Drosophila melanogaster Protein henna (Hn)

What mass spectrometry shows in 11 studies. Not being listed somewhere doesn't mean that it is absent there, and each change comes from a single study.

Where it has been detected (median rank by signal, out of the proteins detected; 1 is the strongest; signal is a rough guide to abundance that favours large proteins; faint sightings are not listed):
- prepupa  #490 of 6900 (1 study)
- head  #520 of 4600 (4 studies, 110 to 590)
- larva  #580 of 5100 (2 studies, 430 to 740)
- whole body  #1000 of 3100 (3 studies, 880 to 2800)
- flight muscle  #1300 of 2200 (1 study)

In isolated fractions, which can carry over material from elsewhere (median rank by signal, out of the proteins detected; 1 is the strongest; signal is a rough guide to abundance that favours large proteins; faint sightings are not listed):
- brain, mitochondria  #590 of 2000 (1 study)

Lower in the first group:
- whole third instar Drosophila melanogaster larvae; heterozygous tim14 mutation vs mtDNA mutator alone: 1.6× (n=4)

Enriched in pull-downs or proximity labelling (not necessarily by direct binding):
- NeutrAvidin pull-downs of biotinylated proteins from fat body of Drosophila melanogaster larvae 6 h after wing imaginal disc ablation; Golgi Mgat2-TurboID vs cytosolic V5-TurboID labeling: 2.2× (n=3)
- NeutrAvidin pull-downs of biotinylated proteins from fat body of Drosophila melanogaster larvae 0 h after wing imaginal disc ablation; Golgi Mgat2-TurboID vs cytosolic V5-TurboID labeling: 6.1× (n=3)
- NeutrAvidin pull-downs of biotinylated proteins from fat body of Drosophila melanogaster larvae 0 h after wing imaginal disc ablation; ER BirA*G3-ER vs cytosolic V5-TurboID labeling: 6× (n=3)